# MSRA – Mitochondrial peptide methionine sulfoxide reductase, Homo sapiens (entries 1 to 253 of 506)

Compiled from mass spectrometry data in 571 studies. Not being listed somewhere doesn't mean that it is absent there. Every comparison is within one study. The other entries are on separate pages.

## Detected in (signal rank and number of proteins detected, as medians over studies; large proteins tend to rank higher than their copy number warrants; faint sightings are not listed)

- skin mast cells  #430 of 2900 (1 study)
- adipose tissue mast cells  #500 of 3000 (1 study)
- kidney cortex  #670 of 4600 (2 studies, 610 to 730)
- pelvis  #810 of 5400 (1 study)
- blood neutrophils  #770 of 3500 (10 studies, middle half 550 to 1100)
- neutrophils  #710 of 2900 (5 studies, 310 to 1500)
- vertebra bone marrow  #1100 of 5400 (1 study)
- primary hepatocytes  #1100 of 4900 (3 studies, 860 to 1300)
- kidney  #820 of 2700 (8 studies, middle half 530 to 1100)
- liver  #1100 of 4800 (16 studies, middle half 990 to 1400)
- vertebra  #1200 of 5700 (1 study)
- sperm  #1100 of 5000 (5 studies, 970 to 2500)
- sputum  #840 of 2600 (1 study)
- hepatocyte spheroids  #940 of 3100 (2 studies, 900 to 980)
- pelvis bone marrow  #1300 of 5500 (1 study)
- right atrium  #1300 of 5200 (2 studies)
- left atrium  #1400 of 5300 (1 study)
- tubulointerstitium  #690 of 1300 (1 study)
- retinal pigment epithelium  #1600 of 7100 (1 study)
- BT40 cells  #1300 of 4600 (1 study)
- SK-MEL-147 cells  #1700 of 8000 (1 study)
- kidney tubulointerstitium  #1600 of 6800 (1 study)
- SEM cells  #1800 of 8100 (1 study)
- liver spheroids  #1200 of 3700 (2 studies, 790 to 1600)
- hepatocytes  #1300 of 4100 (7 studies, 690 to 2000)
- left ventricle  #1400 of 5000 (5 studies, 1300 to 2800)
- left atrial appendage  #950 of 2200 (1 study)
- gingival crevicular fluid (Homo sapiens with microbial community)  #1000 of 2500 (1 study)
- THP-1 macrophages  #1400 of 4800 (9 studies, middle half 1100 to 2000)
- BLM cells  #1900 of 7700 (1 study)
- iPSC-derived cardiomyocytes  #1600 of 6000 (3 studies, 1600 to 4500)
- mobilized peripheral blood CD34+ cells  #1900 of 8300 (1 study)
- surgical drain fluid  #880 of 1700 (1 study)
- CHLA-266 cells  #1100 of 2700 (1 study)
- left ventricle myocardium  #1100 of 2700 (1 study)
- meibomian gland carcinoma cells  #1300 of 3800 (1 study)
- low-density neutrophils  #1300 of 3200 (1 study)
- right ventricle myocardium  #1100 of 2600 (1 study)
- interventricular septum  #1700 of 5400 (1 study)
- platelets  #1300 of 3300 (6 studies, 900 to 2200)
- cultured adipocytes  #1800 of 6000 (1 study)
- leukemic stem/progenitor cells  #2100 of 7800 (1 study)
- U1 cells (Homo sapiens with Human immunodeficiency virus 1)  #1900 of 6400 (1 study)
- monocyte-derived mature dendritic cells  #1500 of 3900 (1 study)
- skin-derived mast cells  #1500 of 4100 (1 study)
- metastatic pancreatic ductal adenocarcinoma tumor  #2000 of 7000 (1 study)
- urine  #1100 of 2000 (1 study)
- lung microvascular endothelial cells  #1600 of 4600 (1 study)
- iPSC-derived microglia  #2000 of 6500 (3 studies, 1000 to 2700)
- jejunal enterocytes  #1900 of 6200 (1 study)
- mature monocyte-derived dendritic cells (Homo sapiens with human herpesvirus 2)  #1500 of 3800 (1 study)
- monocyte-derived macrophages  #1900 of 5700 (7 studies, 1400 to 2600)
- jejunal mucosa  #2000 of 6400 (1 study)
- OCI-AML3 cells  #1800 of 5200 (2 studies, 1400 to 2200)
- macrophages  #1600 of 3900 (1 study)
- heart left ventricle  #2100 of 6800 (2 studies, 1900 to 2300)
- myocardium  #1400 of 2800 (1 study)
- foreskin fibroblasts  #2200 of 7200 (1 study)
- drain fluid  #1000 of 1500 (1 study)
- monocyte-derived mature dendritic cells (Homo sapiens with Human alphaherpesvirus 2)  #1600 of 3900 (1 study)
- BJ-5ta cells  #2100 of 6400 (1 study)
- microglia  #2200 of 7200 (1 study)
- mature monocyte-derived dendritic cells  #1600 of 3800 (1 study)
- THP-1 cells (Homo sapiens with Mycobacterium marinum)  #1500 of 3100 (1 study)
- bone marrow  #1600 of 3800 (2 studies, 1100 to 2200)
- SKM-1 cells  #2000 of 6000 (1 study)
- AML cells  #2100 of 6000 (3 studies, 1400 to 2700)
- skull bone marrow  #1800 of 4300 (1 study)
- HL-60 cells  #2000 of 5300 (3 studies, 1100 to 2600)
- adrenal gland  #2100 of 6300 (1 study)
- monocytes  #1600 of 3400 (2 studies, 1500 to 1700)
- WM239A cells  #2300 of 7200 (1 study)
- germinal vesicle oocytes  #2100 of 6000 (1 study)
- CD4+CCR6+ T cells  #1900 of 5000 (1 study)
- blood platelets  #1600 of 3200 (3 studies, 1100 to 1600)
- mature monocyte-derived dendritic cells (Homo sapiens with human herpesvirus 1)  #1700 of 3800 (1 study)
- bronchoalveolar lavage fluid  #1200 of 2000 (3 studies, 1200 to 1700)
- H1299 cells  #2400 of 7500 (2 studies, 1900 to 2900)
- differentiated neural progenitor cells  #2200 of 5900 (1 study)
- Kasumi-1 cells  #1900 of 4500 (3 studies, 1400 to 2900)
- OMM2.5 cells  #1600 of 3400 (1 study)
- head and neck squamous cell carcinoma tumor  #2700 of 9200 (1 study)
- OCI-AML2 cells  #1900 of 4400 (2 studies, 1300 to 2400)
- MV4-11 cells  #2300 of 6300 (6 studies, 1500 to 4100)
- monocyte-derived mature dendritic cells (Homo sapiens with Human alphaherpesvirus 1)  #1800 of 3900 (1 study)
- thoracic aorta  #2400 of 6800 (1 study)
- hippocampus  #2000 of 4800 (1 study)
- ileum  #1700 of 3500 (1 study)
- intermediate monocytes  #1900 of 4100 (1 study)
- skull  #1900 of 4200 (2 studies, 1500 to 2300)
- 143B cells  #2000 of 4500 (1 study)
- cancer-associated fibroblasts  #2400 of 6700 (2 studies, 2100 to 2800)
- THP-1 cells  #2300 of 5900 (13 studies, middle half 1600 to 2500)
- PLB-985 cells  #2300 of 5900 (1 study)
- skin tumor  #2400 of 6500 (1 study)
- adrenal medulla  #1500 of 2400 (1 study)
- ovarian clear cell carcinoma cells  #2400 of 6100 (1 study)
- lung  #2800 of 8800 (3 studies, 1800 to 4800)
- HT-1080 cells  #2200 of 5000 (5 studies, 1900 to 4500)
- MRC-5 cells (Homo sapiens with Simian adenovirus Y25 with Severe acute respiratory syndrome coronavirus 2)  #2400 of 5900 (1 study)
- NCI-H1975 cells  #2700 of 7900 (1 study)
- uterine fluid  #1500 of 2400 (1 study)
- right atrial appendage  #1900 of 3900 (1 study)
- MRC-5 cells  #2400 of 5900 (1 study)
- melanoma tumor  #1600 of 2700 (1 study)
- HPAF-II cells  #1800 of 3400 (2 studies, 970 to 2700)
- U937 cells  #2300 of 5400 (6 studies, 1500 to 4700)
- MM.1S cells  #2400 of 5900 (7 studies, 1200 to 5000)
- 1321N1 cells  #3300 of 11000 (1 study)
- AML blasts  #2400 of 5800 (2 studies, 2000 to 2800)
- LS1034 cells  #2800 of 7900 (1 study)
- frontal cortex  #2400 of 5500 (2 studies, 2000 to 2700)
- osteoblasts  #2700 of 7100 (1 study)
- prefrontal cortex  #2900 of 8500 (1 study)
- visceral adipose tissue  #1600 of 2500 (1 study)
- dermal lymphatic endothelial cells  #2200 of 4600 (1 study)
- U-87 MG cells  #2900 of 7900 (2 studies, 2800 to 2900)
- ML-2 cells  #2500 of 5800 (1 study)
- glioblastoma cells  #2600 of 6400 (5 studies, 1100 to 5100)
- giant cell tumor of bone cells  #2700 of 7000 (1 study)
- PEO1 cells  #2600 of 6300 (1 study)
- bone marrow stromal stem cells  #2000 of 3700 (1 study)
- NB4 cells  #2300 of 4900 (2 studies, 1400 to 3200)
- skin  #2100 of 4100 (2 studies, 1600 to 2600)
- SK-MEL-2 cells  #2700 of 6600 (1 study)
- KMS-34 cells  #2300 of 4700 (1 study)
- transplanted colon organoids  #2700 of 6700 (1 study)
- tonsil  #2300 of 5000 (1 study)
- 2-cell embryo  #2600 of 6100 (1 study)
- iPSC-derived astrocytes (Homo sapiens with JC polyomavirus)  #2900 of 7600 (1 study)
- pancreas  #2700 of 6200 (3 studies, 1200 to 3600)
- SW620 cells  #2800 of 6700 (4 studies, 2300 to 3800)
- memory T cells  #2500 of 5500 (1 study)
- THP-1 macrophages (Homo sapiens with Vaccinia virus)  #2900 of 7200 (1 study)
- colorectal tumor  #2900 of 7000 (2 studies, 2300 to 3400)
- GSC456 glioblastoma stem cells  #2900 of 7000 (1 study)
- heart  #2300 of 4300 (2 studies, 1400 to 3100)
- renal proximal tubular epithelial cells  #3000 of 7500 (1 study)
- exocrine pancreas  #2600 of 5800 (2 studies, 2500 to 2700)
- bone marrow plasma cells  #2700 of 5900 (1 study)
- circulating osteoprogenitor cells  #1900 of 2900 (1 study)
- MOLM-13 cells  #3000 of 7600 (2 studies, 2400 to 3700)
- endothelial colony forming cells  #3200 of 8300 (1 study)
- colon  #2700 of 5800 (2 studies, 1700 to 3600)
- renal proximal tubular epithelial cells (Homo sapiens with BK polyomavirus)  #3000 of 7500 (1 study)
- cerebral cortex  #2600 of 5600 (3 studies, 1600 to 3100)
- pancreatic tumor  #3200 of 8200 (2 studies, 2500 to 3900)
- U2OS cells  #2900 of 7000 (6 studies, 1700 to 5300)
- RPE1 cells  #2500 of 5100 (2 studies, 1800 to 3200)
- peripheral blood leukemia cells  #2600 of 5600 (3 studies, 2200 to 2900)
- naive T cells  #2600 of 5400 (1 study)
- EOL-1 cells  #2700 of 5900 (1 study)
- urothelial cells  #3100 of 7500 (1 study)
- iPSC-derived retinal pigment epithelium  #3100 of 7600 (1 study)
- pancreatic neuroendocrine neoplasm  #3000 of 7000 (1 study)
- melanoma  #3000 of 7300 (3 studies, 2800 to 4200)
- cardiac organoids  #2900 of 6600 (1 study)
- 1BR3-hTERT cells  #3100 of 7400 (1 study)
- urothelial cells (Homo sapiens with BK polyomavirus)  #3100 of 7500 (1 study)
- SW480 cells  #3200 of 8200 (2 studies, 2500 to 4000)
- EBC-1 cells  #3000 of 7100 (1 study)
- H226 cells  #2000 of 3100 (1 study)
- MUTZ-3 cells  #2300 of 4200 (1 study)
- HaCaT cells (Homo sapiens with Human alphaherpesvirus 1)  #2700 of 5800 (1 study)
- peripheral blood mononuclear cells  #2900 of 6300 (3 studies, 1700 to 3100)
- KM12 cells  #2400 of 4300 (1 study)
- AsPC-1 cells  #2700 of 5300 (2 studies, 1800 to 3600)
- pleura  #2700 of 5500 (1 study)
- substantia nigra  #2700 of 5200 (1 study)
- diffuse intrinsic pontine glioma cells  #2100 of 3300 (1 study)
- skin fibroblasts  #2500 of 4500 (3 studies, 1200 to 3800)
- acute myeloid leukemia cells  #2400 of 4300 (1 study)
- SIG-M5 cells  #2800 of 5800 (1 study)
- BT-549 cells  #3200 of 7200 (2 studies, 1700 to 4600)
- MDA-MB-231 cells  #2800 of 5800 (18 studies, middle half 2400 to 3300)
- urinary bladder  #2500 of 4600 (1 study)
- testis  #2800 of 5700 (1 study)
- IMR-90 cells  #3200 of 7500 (1 study)
- LGG275 astrocytoma cells  #2700 of 5300 (1 study)
- soleus muscle  #2200 of 3600 (1 study)
- colon mucosa  #2600 of 4900 (1 study)
- femoral artery  #2300 of 3600 (1 study)
- RS4;11 cells  #2900 of 5800 (1 study)
- U251 cells  #3100 of 6600 (2 studies, 3000 to 3200)
- LS180 cells  #4000 of 11000 (1 study)
- Panc-1 cells  #3400 of 7800 (3 studies, 2900 to 5300)
- pancreatic islets  #2900 of 5800 (2 studies, 2500 to 3300)
- bone marrow mesenchymal stem cells  #3200 of 7100 (1 study)
- colon goblet cells  #3100 of 6800 (1 study)
- dermal fibroblasts  #2900 of 5700 (5 studies, 2500 to 3800)
- nasal epithelium ALI culture (Homo sapiens with Severe acute respiratory syndrome coronavirus 2)  #2500 of 4300 (1 study)
- MCF7 and T47D cells  #3300 of 7400 (1 study)
- SET-2 cells  #3000 of 5900 (1 study)
- MIA PaCa-2 cells  #3000 of 6100 (8 studies, middle half 2900 to 3800)
- THP-1 cells (Homo sapiens with Semliki Forest virus)  #2700 of 4900 (1 study)
- A549-ACE2 cells (Homo sapiens with Severe acute respiratory syndrome-related coronavirus)  #2900 of 5700 (1 study)
- A549-ACE2 cells (Homo sapiens with Severe acute respiratory syndrome coronavirus 2)  #2900 of 5700 (1 study)
- myotubes  #2700 of 4800 (1 study)
- DKFZ-BT40 cells  #2900 of 5600 (1 study)
- HFF-1 cells  #2800 of 5400 (3 studies, 1000 to 4900)
- cancer cell lines  #3200 of 6900 (2 studies, 3100 to 3400)
- esophagus  #3000 of 6000 (1 study)
- SW48 cells  #2300 of 3400 (1 study)
- ARPE-19 cells  #3100 of 6600 (2 studies, 1800 to 4500)
- A549 cells (Homo sapiens with Influenza A virus)  #3600 of 8600 (3 studies, 3500 to 5500)
- pericytes (Homo sapiens with Severe acute respiratory syndrome coronavirus 2)  #3100 of 6500 (1 study)
- colorectal cancer organoids  #3100 of 6200 (1 study)
- pericytes  #3100 of 6500 (1 study)
- articular chondrocytes  #3300 of 7200 (1 study)
- SK-MEL-28 cells  #4100 of 11000 (1 study)
- peripheral blood AML blasts  #2900 of 5500 (1 study)
- dental pulp stem cells  #2600 of 4400 (1 study)
- prostate cancer organoids  #3300 of 7100 (1 study)
- A549-ACE2 cells  #3000 of 5700 (1 study)
- NB1 cells  #3600 of 8300 (2 studies, 2400 to 4900)
- JJN-3 cells  #3700 of 8400 (1 study)
- A549-hACE2 cells (Homo sapiens with Severe acute respiratory syndrome coronavirus 2)  #3300 of 6700 (1 study)
- low-grade serous ovarian carcinoma cell lines  #3000 of 5500 (1 study)
- high-grade glioma  #2700 of 4600 (1 study)
- pericytes (Homo sapiens with Human immunodeficiency virus 1 with Severe acute respiratory syndrome coronavirus 2)  #3200 of 6500 (1 study)
- urothelial tumoroids  #2500 of 3800 (1 study)
- A549 cells (Homo sapiens with Influenza B virus)  #2900 of 5300 (1 study)
- coronary artery smooth muscle cells  #2400 of 3700 (2 studies, 2200 to 2700)
- endometrium  #2500 of 4000 (1 study)
- CD34+ bone marrow cells  #2600 of 4100 (1 study)
- SK-MEL-239 cells  #2700 of 4700 (1 study)
- kidney tubular epithelial cells  #3900 of 9200 (1 study)
- nasal epithelium ALI culture  #2600 of 4300 (1 study)
- Mono-Mac-6 cells  #3100 of 6000 (1 study)
- pheochromocytoma cells  #2400 of 3600 (1 study)
- OCI-AML5 cells  #3100 of 5900 (1 study)
- NCI-H1568 cells  #3400 of 7200 (1 study)
- GAMG cells  #3400 of 7000 (2 studies, 2700 to 4000)
- brain  #3000 of 5500 (2 studies, 1900 to 4100)
- keratinocytes  #2600 of 4000 (1 study)
- KGN cells  #2800 of 4600 (2 studies, 2400 to 3100)
- tumor  #3300 of 6200 (1 study)
- A549 cells  #3500 of 7200 (17 studies, middle half 3300 to 3800)
- urothelial tumor cells  #2500 of 3700 (1 study)
- A549-hACE2 cells  #3400 of 6700 (1 study)
- LM2 cells  #3500 of 7400 (1 study)
- MCF-7 cells  #3400 of 6700 (14 studies, middle half 2800 to 4300)
- SiHa cells (Homo sapiens with Human papillomavirus type 16)  #2600 of 3900 (1 study)
- skin organoid epidermis  #3500 of 7100 (1 study)
- iPSC-derived macrophages  #3000 of 5300 (3 studies, 1600 to 3200)
- DKFZ-BT66 cells  #3200 of 5700 (1 study)
- mammary epithelial and breast cancer cell lines  #2700 of 4300 (1 study)
- bronchial epithelial cells (Homo sapiens with Severe acute respiratory syndrome-related coronavirus)  #3100 of 5400 (1 study)
- liver endothelial cells  #3900 of 8400 (1 study)
- HPNE cells  #3000 of 4900 (1 study)
- induced neurons  #3700 of 7600 (3 studies, 3200 to 4600)
- bronchial epithelial cells  #3100 of 5500 (1 study)
- HBEC3-KT cells  #2900 of 4600 (1 study)